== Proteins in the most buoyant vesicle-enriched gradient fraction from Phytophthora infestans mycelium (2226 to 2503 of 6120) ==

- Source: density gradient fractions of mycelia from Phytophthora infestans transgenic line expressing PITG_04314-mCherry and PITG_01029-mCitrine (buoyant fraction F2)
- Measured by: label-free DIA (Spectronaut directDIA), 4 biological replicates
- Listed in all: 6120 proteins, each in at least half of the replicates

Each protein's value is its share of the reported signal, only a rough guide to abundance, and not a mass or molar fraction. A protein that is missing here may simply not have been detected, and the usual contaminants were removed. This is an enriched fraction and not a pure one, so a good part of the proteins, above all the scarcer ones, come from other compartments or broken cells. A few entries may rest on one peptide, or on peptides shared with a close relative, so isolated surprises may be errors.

gene	name	abundance (ppm)	seen_in
PITG_18091	structural maintenance of chromosomes protein, putative	23	4/4
PITG_14575	U6 snRNA-associated Sm-like protein, putative	23	4/4
PITG_11959	conserved hypothetical protein	23	4/4
PITG_20152	conserved hypothetical protein	23	4/4
PITG_01131	conserved hypothetical protein	23	4/4
PITG_16360	lysosomal Pro-X carboxypeptidase, putative	23	4/4
PITG_17095	tricarboxylate transporter, putative	23	4/4
PITG_02524	conserved hypothetical protein	23	4/4
PITG_13228	conserved hypothetical protein	23	4/4
PITG_19737	3-mercaptopyruvate sulfurtransferase, putative	23	4/4
PITG_12326	phosphatidyl inositol kinase (PIK-A)	23	4/4
PITG_13889	4-coumarate-CoA ligase, putative	23	4/4
PITG_10004	selenoprotein W-related family, putative	23	4/4
PITG_02047	conserved hypothetical protein	23	4/4
PITG_10020	glucosidase 2 subunit beta-like protein	23	4/4
PITG_18461	conserved hypothetical protein	23	4/4
PITG_15518	conserved hypothetical protein	23	4/4
PITG_23006	hybrid signal transduction histidine kinase, putative	23	4/4
PITG_08660	conserved hypothetical protein	23	4/4
PITG_20146	Drug/Metabolite Transporter (DMT) Superfamily	23	4/4
PITG_06948	ubiquitin-conjugating enzyme E2, putative	23	4/4
PITG_10543	conserved hypothetical protein	23	4/4
PITG_05479	ubiquitin-activating enzyme (E1), putative	23	4/4
PITG_11098	conserved hypothetical protein	23	4/4
PITG_10399	glycoside hydrolase, putative	23	4/4
PITG_04062	alkyldihydroxyacetonephosphate synthase, peroxisomal, putative	23	4/4
PITG_02493	eukaryotic translation initiation factor 1b, putative	22	4/4
PITG_11625	conserved hypothetical protein	22	4/4
PITG_10015	glutamate-rich WD repeat-containing protein	22	4/4
PITG_02079	conserved hypothetical protein	22	4/4
PITG_13257	peroxisomal hydratase-dehydrogenase-epimerase, putative	22	4/4
PITG_04067	conserved hypothetical protein	22	4/4
PITG_01957	serine/threonine-protein phosphatase 2B catalytic subunit, putative	22	4/4
PITG_13380	guanine nucleotide-binding protein-like 3	22	4/4
PITG_03117	U4/U6 small nuclear ribonucleoprotein Prp3, putative	22	4/4
PITG_12167	Mitochondrial Carrier (MC) Family	22	4/4
PITG_10083	chromodomain protein, putative	22	4/4
PITG_07047	THO complex subunit, putative	22	4/4
PITG_07332	conserved hypothetical protein	22	4/4
PITG_03179	conserved hypothetical protein	22	4/4
PITG_11650	conserved hypothetical protein	22	4/4
PITG_12001	conserved hypothetical protein	22	4/4
PITG_01982	conserved hypothetical protein	22	4/4
PITG_12260	protein transporter Sec24	22	4/4
PITG_12984	conserved hypothetical protein	22	4/4
PITG_08532	Drug/Metabolite Transporter (DMT) Superfamily	22	4/4
PITG_19065	pyridine nucleotide-disulphide oxidoreductase, putative	22	4/4
PITG_18104	conserved hypothetical protein	22	4/4
PITG_14469	conserved hypothetical protein	22	4/4
PITG_12746	conserved hypothetical protein	22	4/4
PITG_04895	conserved hypothetical protein	22	4/4
PITG_12819	carbohydrate esterase, putative	22	4/4
PITG_01815	conserved hypothetical protein	22	4/4
PITG_02736	U2 small nuclear ribonucleoprotein A', putative	22	4/4
PITG_16464	Sulfate Permease (SulP) Family	22	4/4
PITG_00469	conserved hypothetical protein	22	4/4
PITG_12811	conserved hypothetical protein	22	4/4
PITG_11083	conserved hypothetical protein	22	4/4
PITG_09004	conserved hypothetical protein	22	4/4
PITG_09711	hypothetical protein	22	4/4
PITG_10845	conserved hypothetical protein	22	4/4
PITG_10167	eukaryotic translation initiation factor 4 gamma 2, putative	22	4/4
PITG_16833	conserved hypothetical protein	22	4/4
PITG_19419	conserved hypothetical protein	22	4/4
PITG_13729	conserved hypothetical protein	22	4/4
PITG_01937	myosin-like protein	22	4/4
PITG_17990	cell division protein kinase, putative	22	4/4
PITG_17425	Mitochondrial Carrier (MC) Family	22	4/4
PITG_14248	rRNA-processing protein EBP2, putative	22	4/4
PITG_15519	conserved hypothetical protein	22	4/4
PITG_07644	replication factor C subunit 1	22	4/4
PITG_12057	RXLR effector family protein, putative	22	4/4
PITG_08781	conserved hypothetical protein	21	4/4
PITG_01119	conserved hypothetical protein	21	4/4
PITG_03624	flap endonuclease 1	21	4/4
PITG_12886	conserved hypothetical protein	21	4/4
PITG_13300	RNA-binding protein NOB1	21	4/4
PITG_15408	phosphatidylinositol kinase (PIK-L1)	21	4/4
PITG_00960	conserved hypothetical protein	21	4/4
PITG_17987	conserved hypothetical protein	21	4/4
PITG_06460	conserved hypothetical protein	21	4/4
PITG_01144	conserved hypothetical protein	21	4/4
PITG_06788	exoglucanase 1 precursor	21	4/4
PITG_20105	putative methyltransferase, putative	21	4/4
PITG_12796	short chain dehydrogenase, putative	21	4/4
PITG_11895	conserved hypothetical protein	21	4/4
PITG_10777	imidazoleglycerol-phosphate dehydratase	21	4/4
PITG_04321	conserved hypothetical protein	21	4/4
PITG_04553	conserved hypothetical protein	21	4/4
PITG_06849	conserved hypothetical protein	21	4/4
PITG_13751	conserved hypothetical protein	21	4/4
PITG_06911	translation initiation factor IF-2, putative	21	4/4
PITG_04812	crinkler (CRN) family protein, putative	21	4/4
PITG_03744	conserved hypothetical protein	21	4/4
PITG_19007	conserved hypothetical protein	21	4/4
PITG_08326	DNA polymerase alpha catalytic subunit, putative	21	4/4
PITG_02672	ATP-dependent protease hslV	21	4/4
PITG_12498	conserved hypothetical protein	21	4/4
PITG_03837	metalloprotease family M01, putative	21	4/4
PITG_10520	kinesin-like protein	21	4/4
PITG_15781	WD domain-containing protein, putative	21	4/4
PITG_02640	conserved hypothetical protein	21	4/4
PITG_08408	conserved hypothetical protein	21	4/4
PITG_13997	serine/threonine protein kinase	21	4/4
PITG_17461	Rab11 family GTPase, putative	21	4/4
PITG_12489	protein arginine N-methyltransferase, putative	21	4/4
PITG_13275	conserved hypothetical protein	21	4/4
PITG_01771	monothiol glutaredoxin-5, mitochondrial precursor	21	4/4
PITG_04508	conserved hypothetical protein	21	4/4
PITG_06695	conserved hypothetical protein	21	4/4
PITG_02244	conserved hypothetical protein	21	4/4
PITG_17298	tRNA (cytosine-5-)-methyltransferase, putative	21	4/4
PITG_17243	conserved hypothetical protein	21	4/4
PITG_06827	DEAD/DEAH box RNA helicase, putative	21	4/4
PITG_01768	DAHP synthase	21	4/4
PITG_12310	conserved hypothetical protein	21	4/4
PITG_16206	conserved hypothetical protein	21	4/4
PITG_02579	enoyl-CoA hydratase/isomerase family, putative	21	4/4
PITG_00440	myotubularin-like protein	20	4/4
PITG_12139	conserved hypothetical protein	20	4/4
PITG_08594	conserved hypothetical protein	20	4/4
PITG_16940	tRNA guanosine-2'-O-methyltransferase, putative	20	4/4
PITG_14918	riboflavin biosynthesis protein ribBA, putative	20	4/4
PITG_03409	serine protease family S10, putative	20	4/4
PITG_00709	conserved hypothetical protein	20	4/4
PITG_02887	ribosome biogenesis protein BMS1	20	4/4
PITG_02000	long-chain-fatty-acid-CoA ligase, putative	20	4/4
PITG_01737	DNA damage-binding protein, putative	20	4/4
PITG_01217	transmembrane protein, putative	20	4/4
PITG_17804	Amino Acid/Auxin Permease (AAAP) Family	20	4/4
PITG_00626	conserved hypothetical protein	20	4/4
PITG_18747	GlcNac transferase	20	4/4
PITG_11290	solute carrier family, facilitated glucose transporter, putative	20	4/4
PITG_01325	myosin-like protein	20	4/4
PITG_03586	trafficking protein particle complex subunit, putative	20	4/4
PITG_13152	conserved hypothetical protein	20	4/4
PITG_17531	crinkler (CRN) family protein, putative	20	4/4
PITG_16530	aspartyl-tRNA synthetase, putative	20	4/4
PITG_15844	conserved hypothetical protein	20	4/4
PITG_04707	conserved hypothetical protein	20	3/4
PITG_15294	histidinol dehydrogenase, putative	20	4/4
PITG_04698	arginine biosynthesis bifunctional protein argJ, putative	20	4/4
PITG_03824	conserved hypothetical protein	20	4/4
PITG_00979	conserved hypothetical protein	20	4/4
PITG_15831	5-formyltetrahydrofolate cyclo-ligase, putative	20	4/4
PITG_18862	conserved hypothetical protein	20	4/4
PITG_11587	inositol-3,4-bisphosphate 4-phosphatase, putative	20	4/4
PITG_06692	serine protease family S09X, putative	20	4/4
PITG_01315	conserved hypothetical protein	20	4/4
PITG_03459	COP9 signalosome complex subunit, putative	20	4/4
PITG_08659	conserved hypothetical protein	20	4/4
PITG_09680	conserved hypothetical protein	20	4/4
PITG_16203	purine nucleoside phosphorylase 1	20	4/4
PITG_00077	ubiquitin-specific protease, putative	20	4/4
PITG_01429	serine protease family S33, putative	20	4/4
PITG_14005	conserved hypothetical protein	20	4/4
PITG_14381	conserved hypothetical protein	20	4/4
PITG_08367	conserved hypothetical protein	20	4/4
PITG_17129	copper-transporting ATPase, putative	20	4/4
PITG_07077	lysophospholipid acyltransferase, putative	20	4/4
PITG_13305	aldose 1-epimerase, putative	20	4/4
PITG_22508	conserved hypothetical protein	20	4/4
PITG_16809	conserved hypothetical protein	20	4/4
PITG_02349	conserved hypothetical protein	20	4/4
PITG_04601	phosphoadenosine phosphosulfate reductase	20	4/4
PITG_17785	hypothetical protein	20	4/4
PITG_09384	aquaporin, putative	20	4/4
PITG_08213	carbohydrate-binding protein, putative	19	4/4
PITG_05185	conserved hypothetical protein	19	4/4
PITG_07861	carbohydrate-binding protein, putative	19	4/4
PITG_00078	kinesin-like protein	19	4/4
PITG_00274	ryanodine-inositol 1,4,5-triphosphate receptor Ca2 channel (RIR-CaC) family protein	19	4/4
PITG_20755	conserved hypothetical protein	19	4/4
PITG_13776	conserved hypothetical protein	19	4/4
PITG_06376	guanine nucleotide-binding protein G(I)/G(S)/G(T) subunit beta, putative	19	4/4
PITG_14485	conserved hypothetical protein	19	4/4
PITG_02732	conserved hypothetical protein	19	4/4
PITG_14923	conserved hypothetical protein	19	4/4
PITG_09870	metalloprotease family M13, putative	19	4/4
PITG_04499	histone deacetylase, putative	19	4/4
PITG_11122	Amino Acid-Polyamine-Organocation (APC) Family	19	4/4
PITG_09248	Proton-dependent Oligopeptide Transporter (POT) Family	19	4/4
PITG_02920	conserved hypothetical protein	19	4/4
PITG_17091	histone chaperone ASF1-like protein	19	4/4
PITG_11164	conserved hypothetical protein	19	4/4
PITG_10414	conserved hypothetical protein	19	4/4
PITG_17003	choline/ethanolamine kinase, putative	19	4/4
PITG_11013	guanylate kinase	19	4/4
PITG_01058	conserved hypothetical protein	19	4/4
PITG_15923	conserved hypothetical protein	19	4/4
PITG_17333	serine/threonine protein kinase	19	4/4
PITG_17949	PNS1-like protein	19	4/4
PITG_13404	DNA-directed RNA polymerase II 135 kDa polypeptide	19	4/4
PITG_07506	Crinkler (CRN) family protein	19	4/4
PITG_02695	striatin-3 family protein	19	4/4
PITG_08072	conserved hypothetical protein	19	4/4
PITG_03653	protein phosphatase 2	19	4/4
PITG_09604	conserved hypothetical protein	19	4/4
PITG_13490	urocanase, putative	19	4/4
PITG_17249	Chloride Channel (ClC) Family	19	4/4
PITG_07035	CDK5 regulatory subunit-associated protein 1	19	4/4
PITG_13986	trafficking protein particle complex subunit 3	19	4/4
PITG_02839	DEAD/DEAH box RNA helicase, putative	19	4/4
PITG_08136	conserved hypothetical protein	19	4/4
PITG_04270	sulfatase-like protein	19	4/4
PITG_02798	conserved hypothetical protein	19	4/4
PITG_06917	Phosphatidylinositol-3-phosphate5- kinase (Fab-like	19	4/4
PITG_13185	conserved hypothetical protein	19	4/4
PITG_18458	conserved hypothetical protein	19	4/4
PITG_01366	conserved hypothetical protein	19	4/4
PITG_14131	conserved hypothetical protein	19	4/4
PITG_11170	histone-binding protein RBBP4	19	4/4
PITG_00561	ubiquinone biosynthesis protein COQ9	19	4/4
PITG_05935	DEAD/DEAH box RNA helicase, putative	19	4/4
PITG_04506	protein kinase	19	4/4
PITG_13576	ATP-binding Cassette (ABC) Superfamily	19	4/4
PITG_16478	acyl-CoA dehydrogenase, putative	19	4/4
PITG_05815	ATP-binding Cassette (ABC) Superfamily	18	4/4
PITG_02237	conserved hypothetical protein	18	4/4
PITG_07153	serine protease family S10, putative	18	4/4
PITG_12696	conserved hypothetical protein	18	4/4
PITG_01397	glycoside hydrolase, putative	18	4/4
PITG_12825	GTP-binding protein Parf	18	4/4
PITG_06659	conserved hypothetical protein	18	4/4
PITG_07325	conserved hypothetical protein	18	4/4
PITG_05506	conserved hypothetical protein	18	4/4
PITG_09430	trafficking protein particle complex subunit 2, putative	18	4/4
PITG_08529	conserved hypothetical protein	18	4/4
PITG_01715	conserved hypothetical protein	18	4/4
PITG_01146	selenide, water dikinase, putative	18	4/4
PITG_05291	animal inward rectifier K channel (IRK-C) family protein	18	4/4
PITG_03909	thioredoxin-like protein	18	4/4
PITG_09564	vacuolar protein sorting-associated protein 41	18	4/4
PITG_14887	conserved hypothetical protein	18	4/4
PITG_13972	U6 snRNA-associated Sm-like protein LSm6, putative	18	4/4
PITG_02506	conserved hypothetical protein	18	4/4
PITG_14000	conserved hypothetical protein	18	4/4
PITG_15773	CorA Metal Ion Transporter (MIT) Family	18	4/4
PITG_01818	homeodomain transcription factor, putative	18	4/4
PITG_06845	riboflavin kinase	18	4/4
PITG_10857	ubiquitin fusion degradation protein, putative	18	4/4
PITG_09932	translation initiation factor eIF-2B subunit epsilon, putative	18	4/4
PITG_01606	conserved hypothetical protein	18	4/4
PITG_10382	conserved hypothetical protein	18	4/4
PITG_08497	carbonic anhydrase, putative	18	4/4
PITG_18752	small nuclear ribonucleoprotein-associated protein, putative	18	4/4
PITG_09874	conserved hypothetical protein	18	4/4
PITG_22858	conserved hypothetical protein	18	4/4
PITG_08376	conserved hypothetical protein	18	4/4
PITG_08604	Arsenical Resistance-3 (ACR3) Family	18	4/4
PITG_08314	ATP-binding Cassette (ABC) Superfamily	18	4/4
PITG_02901	glycoside hydrolase, putative	18	4/4
PITG_09241	conserved hypothetical protein	18	4/4
PITG_03597	alanyl-tRNA synthetase domain-containing protein 1, putative	18	4/4
PITG_00593	monooxygenase, putative	18	4/4
PITG_03696	conserved hypothetical protein	18	4/4
PITG_11421	conserved hypothetical protein	18	4/4
PITG_11271	conserved hypothetical protein	18	4/4
PITG_20206	ADP-ribosylation factor family	18	4/4
PITG_01050	Amino Acid-Polyamine-Organocation (APC) Family	18	4/4
PITG_13459	conserved hypothetical protein	18	4/4
PITG_03876	U3 small nucleolar RNA-interacting protein, putative	18	4/4
PITG_16546	conserved hypothetical protein	18	4/4
PITG_07847	conserved hypothetical protein	18	4/4
PITG_01019	U3 small nucleolar RNA-associated protein, putative	18	4/4
PITG_16333	ATP-dependent hsl protease ATP-binding subunit hslU, putative	18	4/4
PITG_03789	conserved hypothetical protein	18	4/4
PITG_07234	ligatin, putative	18	4/4
PITG_03142	hsp90-like protein	18	4/4
PITG_18076	phosphoglycerate mutase family	18	4/4
PITG_13912	conserved hypothetical protein	18	4/4
PITG_00117	splicing factor 3A	18	4/4
PITG_02597	DnaJ subfamily B protein	18	4/4
PITG_10736	cysteine protease family C54, putative	18	4/4
PITG_16477	short-chain specific acyl-CoA dehydrogenase, mitochondrial precursor	18	4/4
PITG_11433	conserved hypothetical protein	18	4/4
PITG_08991	insulin-degrading-like enzyme, metalloprotease family M16A, putative	18	4/4
PITG_10481	conserved hypothetical protein	17	4/4